## Ppp1r7 Protein phosphatase 1 regulatory subunit 7 in Mus musculus (entries 1 to 227 of 455)

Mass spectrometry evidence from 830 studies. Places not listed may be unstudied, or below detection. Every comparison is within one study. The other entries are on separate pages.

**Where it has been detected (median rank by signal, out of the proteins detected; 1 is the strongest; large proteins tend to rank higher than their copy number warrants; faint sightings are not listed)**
  pancreatic cancer organoids: no. 230 of 5100 (1 study)
  midbrain: no. 250 of 5100 (1 study)
  sperm: no. 260 of 4200 (3 studies, 140 to 400)
  spinal cord neural stem cells: no. 320 of 5400 (1 study)
  striatum: no. 380 of 4700 (11 studies, middle half 320 to 540)
  cultured hippocampal neurons: no. 380 of 4400 (1 study)
  peripheral nerve: no. 360 of 2900 (1 study)
  neocortex: no. 490 of 5100 (1 study)
  late 2-cell embryo: no. 520 of 5200 (2 studies, 490 to 540)
  thalamus: no. 520 of 5200 (2 studies, 420 to 630)
  dentate gyrus: no. 460 of 3800 (2 studies, 440 to 470)
  adipose tissue: no. 600 of 6500 (1 study)
  mini-oocytes: no. 580 of 6000 (1 study)
  prefrontal cortex: no. 560 of 5600 (4 studies, 390 to 840)
  late 1-cell embryo: no. 560 of 5200 (2 studies, 530 to 580)
  MII oocytes: no. 570 of 5200 (3 studies, 540 to 650)
  neural retina: no. 630 of 6200 (2 studies, 520 to 730)
  round spermatids: no. 630 of 6100 (2 studies, 620 to 640)
  retina: no. 450 of 3000 (16 studies, middle half 360 to 660)
  caudate putamen: no. 320 of 1500 (1 study)
  hippocampus: no. 530 of 4100 (49 studies, middle half 390 to 660)
  brain: no. 560 of 4400 (47 studies, middle half 440 to 750)
  corpus callosum: no. 610 of 5100 (2 studies, 450 to 780)
  primary neurons: no. 830 of 9200 (1 study)
  cortical cultures (Mus musculus with Human alphaherpesvirus 1): no. 560 of 4100 (1 study)
  intestinal crypts: no. 570 of 4100 (1 study)
  somatosensory cortex: no. 140 of 250 (1 study)
  fetal liver HSPCs: no. 550 of 3800 (1 study)
  activated CD4+ T cells: no. 620 of 4600 (2 studies, 560 to 670)
  hypothalamus: no. 570 of 3900 (9 studies, middle half 520 to 810)
  nucleus accumbens: no. 380 of 1700 (4 studies, 190 to 520)
  cortex: no. 460 of 2500 (5 studies, 250 to 700)
  tendon: no. 500 of 3000 (2 studies, 96 to 910)
  circle of Willis: no. 590 of 4000 (1 study)
  cerebral cortex: no. 630 of 4400 (16 studies, middle half 510 to 830)
  microglia: no. 730 of 6000 (9 studies, middle half 560 to 1100)
  mixed forebrain culture: no. 550 of 3300 (1 study)
  neuroblastoma tumor: no. 860 of 8200 (2 studies, 690 to 1000)
  forebrain excitatory neurons: no. 650 of 4700 (1 study)
  olfactory bulb: no. 580 of 3600 (3 studies, 340 to 610)
  germinal vesicle oocytes: no. 590 of 3800 (2 studies, 540 to 640)
  frontal cortex: no. 630 of 4200 (3 studies, 390 to 660)
  liver endothelial cells: no. 620 of 4100 (1 study)
  rectus femoris muscle: no. 510 of 2700 (1 study)
  forebrain: no. 690 of 4700 (2 studies, 410 to 970)
  testis: no. 690 of 4800 (10 studies, middle half 460 to 920)
  full-grown oocytes: no. 570 of 3200 (2 studies, 490 to 650)
  iKras PDAC cells: no. 730 of 5100 (1 study)
  embryo head: no. 880 of 7400 (1 study)
  spermatocytes: no. 870 of 7000 (1 study)
  glomeruli: no. 1000 of 9700 (1 study)
  activated splenocytes: no. 760 of 5000 (1 study)
  hippocampal CA pyramidal cell layer: no. 660 of 3800 (1 study)
  hippocampal slice culture: no. 450 of 1800 (1 study)
  activated B cells: no. 950 of 7800 (2 studies, 870 to 1000)
  ventral tegmental area: no. 620 of 3200 (1 study)
  ventral mesencephalon: no. 420 of 1500 (1 study)
  cardiac outflow tract: no. 860 of 6200 (1 study)
  embryo: no. 800 of 5400 (2 studies, 650 to 960)
  cortical neurons (Mus musculus with West Nile virus): no. 760 of 4800 (1 study)
  spleen B cells: no. 840 of 5900 (2 studies, 830 to 860)
  sciatic nerve: no. 810 of 5500 (6 studies, 440 to 1200)
  gastruloids: no. 780 of 5000 (1 study)
  dentate gyrus granule cell layer: no. 680 of 3700 (1 study)
  muscle: no. 660 of 3500 (2 studies, 570 to 760)
  C2C12 myoblasts: no. 470 of 1700 (1 study)
  blood progenitor cells: no. 1000 of 8300 (1 study)
  brainstem: no. 800 of 5000 (2 studies, 680 to 920)
  thymus: no. 1000 of 7800 (3 studies, 620 to 1800)
  8-cell embryo: no. 500 of 1900 (4 studies, 490 to 600)
  retinal progenitor cells: no. 790 of 4700 (1 study)
  quadriceps muscle: no. 640 of 3100 (3 studies, 390 to 1000)
  medial prefrontal cortex: no. 560 of 2400 (1 study)
  cytotoxic T cells: no. 940 of 6600 (5 studies, 850 to 1100)
  4-cell embryo: no. 480 of 1700 (4 studies, 470 to 680)
  cardiomyocytes: no. 730 of 3900 (2 studies, 680 to 770)
  embryonic cerebral cortex: no. 910 of 6200 (2 studies, 530 to 1300)
  T-cell blasts: no. 750 of 4100 (1 study)
  cortical cultures: no. 600 of 2700 (2 studies, 500 to 710)
  medial forebrain bundle: no. 450 of 1500 (1 study)
  morula: no. 580 of 2400 (4 studies, 560 to 760)
  B cells: no. 910 of 6000 (3 studies, 850 to 1000)
  middle cerebral artery: no. 390 of 1100 (1 study)
  immortalized bone marrow-derived macrophages: no. 780 of 4400 (5 studies, 670 to 2000)
  LLC cells: no. 870 of 5500 (1 study)
  cultured microglia: no. 990 of 7000 (1 study)
  muscle-tendon junction: no. 690 of 3400 (1 study)
  C2C12 cells: no. 930 of 6100 (2 studies, 860 to 1000)
  head: no. 900 of 5800 (1 study)
  jejunum: no. 880 of 5400 (3 studies, 750 to 1100)
  somites: no. 1000 of 7500 (1 study)
  cerebellum: no. 710 of 3400 (13 studies, middle half 390 to 1000)
  oocytes: no. 670 of 2800 (6 studies, 290 to 990)
  B16 cells: no. 960 of 5600 (1 study)
  mast cells: no. 1000 of 6600 (1 study)
  BV-2 cells: no. 1000 of 6000 (5 studies, 900 to 1900)
  mammary tumor cells: no. 680 of 2800 (2 studies, 640 to 720)
  2-cell embryo: no. 560 of 1800 (2 studies, 480 to 630)
  spleen: no. 1000 of 6100 (13 studies, middle half 820 to 1300)
  colon (Mus musculus with Citrobacter rodentium): no. 900 of 4700 (1 study)
  blood basophils: no. 800 of 3700 (1 study)
  anterior presomitic mesoderm: no. 1100 of 7500 (1 study)
  BMA3.1A7 cells: no. 990 of 5500 (1 study)
  soleus muscle: no. 860 of 4200 (7 studies, 640 to 1000)
  activated T cells: no. 630 of 2300 (1 study)
  natural killer cells: no. 900 of 4600 (2 studies, 710 to 1100)
  lung fibroblasts: no. 1100 of 7100 (1 study)
  ML-1 cells: no. 1100 of 7000 (1 study)
  spleen T cells: no. 770 of 3300 (1 study)
  hematopoietic stem cells: no. 520 of 1500 (3 studies, 310 to 1000)
  spinal cord: no. 770 of 3300 (5 studies, 490 to 950)
  kidney glomerulus: no. 1300 of 8800 (1 study)
  lung tumor: no. 960 of 5000 (2 studies, 870 to 1000)
  posterior presomitic mesoderm: no. 1200 of 7400 (1 study)
  large intestine: no. 1200 of 7300 (1 study)
  E0771 cells: no. 1100 of 6000 (1 study)
  bEnd.3 cells: no. 1000 of 5300 (2 studies, 960 to 1000)
  motor cortex: no. 620 of 2100 (1 study)
  embryonic stem cells: no. 970 of 5000 (25 studies, middle half 770 to 1300)
  inhibitory forebrain neurons: no. 840 of 3800 (1 study)
  N9 microglia: no. 1100 of 6300 (1 study)
  subcutaneous adipose tissue: no. 1100 of 6200 (2 studies, 640 to 1500)
  peritoneal mast cells: no. 950 of 4700 (1 study)
  blastocyst: no. 920 of 4300 (4 studies, 490 to 950)
  hematopoietic progenitor cells: no. 1100 of 6600 (1 study)
  visceral adipose tissue: no. 1100 of 6300 (2 studies, 570 to 1700)
  hippocampal neurons: no. 1200 of 7300 (2 studies, 670 to 1700)
  T cells: no. 1000 of 5100 (4 studies, 760 to 1100)
  peritoneal macrophages: no. 1200 of 6800 (1 study)
  metaphase II oocytes: no. 570 of 1600 (1 study)
  pre-B cells: no. 770 of 3000 (2 studies, 420 to 1100)
  skeletal muscle: no. 810 of 3300 (15 studies, middle half 700 to 1100)
  lymph node T cells: no. 1200 of 7000 (1 study)
  1-cell embryo: no. 640 of 2000 (2 studies, 550 to 720)
  AML12 cells: no. 910 of 4100 (3 studies, 810 to 1300)
  bone marrow: no. 960 of 4400 (4 studies, 650 to 1500)
  extensor digitorum longus muscle: no. 840 of 3400 (2 studies, 830 to 850)
  preosteoclasts: no. 1100 of 5600 (1 study)
  trachea: no. 520 of 1300 (1 study)
  NCU10K cells: no. 870 of 3600 (1 study)
  bone marrow pro/pre-B cells: no. 940 of 4200 (1 study)
  alveolar type 2 cells: no. 890 of 3700 (1 study)
  gonadal adipose tissue: no. 1200 of 6400 (1 study)
  sublingual gland: no. 920 of 3900 (1 study)
  Th2 cells: no. 1200 of 7200 (2 studies, 1000 to 1500)
  lens fiber cells: no. 710 of 2300 (1 study)
  heart infarct border zone: no. 800 of 2900 (1 study)
  small mesenteric artery: no. 480 of 1100 (1 study)
  oocytes and preimplantation embryos: no. 760 of 2600 (1 study)
  spinal cord stem cell cultures: no. 1000 of 4900 (1 study)
  CD4+ T cells: no. 1200 of 6100 (9 studies, middle half 990 to 1700)
  CD8+ T cells: no. 1200 of 6500 (15 studies, middle half 940 to 1600)
  hepatoma cells: no. 1400 of 8600 (1 study)
  left ventricle: no. 1000 of 4700 (6 studies, 780 to 1200)
  AML cells: no. 1100 of 5600 (1 study)
  marginal zone B cells: no. 1100 of 4900 (1 study)
  splenic marginal zone B cells: no. 1100 of 4900 (1 study)
  lung neutrophils: no. 960 of 4000 (2 studies, 850 to 1100)
  femur: no. 930 of 3700 (2 studies, 490 to 1400)
  right ventricle: no. 1100 of 4800 (4 studies, 840 to 1300)
  intestine: no. 1200 of 6000 (4 studies, 880 to 1500)
  primary hepatocytes: no. 1100 of 4900 (2 studies, 800 to 1400)
  cortical neurons: no. 1100 of 5200 (8 studies, middle half 730 to 1200)
  gastrocnemius muscle: no. 910 of 3400 (5 studies, 670 to 1100)
  Hoxb8 progenitor cells: no. 1100 of 4800 (1 study)
  MutuDC cells: no. 1300 of 6400 (1 study)
  splenic red pulp macrophages: no. 1300 of 6400 (1 study)
  pancreas: no. 1300 of 7000 (3 studies, 1100 to 1300)
  reticulocytes: no. 700 of 2000 (1 study)
  lens: no. 880 of 3100 (2 studies, 830 to 920)
  Ba/F3 cells: no. 1100 of 4900 (3 studies, 700 to 1200)
  podocytes: no. 1200 of 5500 (2 studies, 990 to 1400)
  peritoneal exudate cells: no. 1100 of 4700 (1 study)
  bone marrow-derived macrophages: no. 1100 of 5100 (11 studies, middle half 970 to 1500)
  Renca cells: no. 490 of 920 (1 study)
  pancreatic epithelial cells: no. 1200 of 5400 (1 study)
  NIH-3T3 cells: no. 1100 of 4600 (8 studies, middle half 630 to 1600)
  LM3 cells: no. 1200 of 5800 (1 study)
  astrocytes: no. 1300 of 6800 (2 studies, 1200 to 1500)
  macrophages: no. 1200 of 5500 (2 studies, 1200 to 1300)
  diaphragm: no. 1300 of 6100 (1 study)
  MIN6 cells: no. 1200 of 5600 (2 studies, 720 to 1700)
  type II pneumocytes: no. 660 of 1600 (1 study)
  induced regulatory T cells: no. 1000 of 3800 (1 study)
  skin fibroblasts: no. 1200 of 5400 (1 study)
  ovary: no. 1400 of 6900 (2 studies, 1300 to 1500)
  pericytes: no. 1200 of 5000 (1 study)
  RAW264.7 cells: no. 1200 of 5100 (4 studies, 870 to 1300)
  cortico-hippocampal neurons: no. 1000 of 3800 (1 study)
  IMG microglial cells: no. 1500 of 7700 (2 studies, 1400 to 1600)
  heart: no. 1000 of 3700 (32 studies, middle half 880 to 1200)
  triceps brachii muscle: no. 760 of 2000 (1 study)
  B16-F10 cells: no. 1500 of 7400 (1 study)
  heart left ventricle: no. 910 of 2900 (7 studies, 640 to 1500)
  pluripotent stem cells: no. 1400 of 7000 (1 study)
  dorsal root ganglion macrophages: no. 740 of 1900 (1 study)
  forearm bone: no. 1400 of 6400 (1 study)
  liver sinusoidal endothelial cells: no. 1400 of 6500 (1 study)
  spinal cord macrophages: no. 1600 of 8400 (1 study)
  submandibular gland: no. 1100 of 3900 (1 study)
  Th17 cells: no. 1200 of 4600 (2 studies, 890 to 1500)
  cortical GFP-negative cells: no. 1100 of 3900 (2 studies)
  glomerular endothelial cells: no. 1100 of 4000 (1 study)
  glomerulus: no. 1200 of 4200 (5 studies, 560 to 2500)
  rod photoreceptors: no. 580 of 1100 (1 study)
  Purkinje cells: no. 920 of 2600 (1 study)
  dorsal root ganglion: no. 1600 of 7900 (3 studies, 1300 to 2100)
  bronchoalveolar lavage fluid: no. 780 of 1900 (2 studies, 630 to 930)
  aorta: no. 1100 of 4000 (4 studies, 860 to 1400)
  intestinal organoids: no. 1200 of 4600 (3 studies, 640 to 1700)
  small intestine: no. 1400 of 6000 (2 studies, 800 to 2000)
  neural stem cells: no. 1200 of 4000 (3 studies, 850 to 1300)
  cone photoreceptors: no. 610 of 1100 (1 study)
  3T3-L1 adipocytes: no. 1000 of 3000 (1 study)
  preMegE bone marrow progenitors: no. 1200 of 4200 (1 study)
  embryonic fibroblasts: no. 1400 of 5900 (22 studies, middle half 1200 to 1900)
  fibroblasts: no. 1500 of 6400 (2 studies, 1100 to 1800)
  epididymal white adipose tissue: no. 1300 of 4800 (5 studies, 650 to 1500)
  thoracic aorta: no. 1700 of 7900 (1 study)
  cortical astrocytes: no. 1500 of 6500 (1 study)
  back skin: no. 1100 of 3600 (1 study)
  lung: no. 1400 of 5400 (20 studies, middle half 880 to 1500)
  immortalized macrophages: no. 1100 of 3400 (2 studies)
  brown adipose tissue: no. 1300 of 4600 (9 studies, middle half 1000 to 1800)
  small cell lung cancer cells: no. 1400 of 5700 (1 study)
  cortical thymic epithelial cells: no. 1000 of 2900 (1 study)
  preCFU-E bone marrow progenitors: no. 1300 of 4400 (1 study)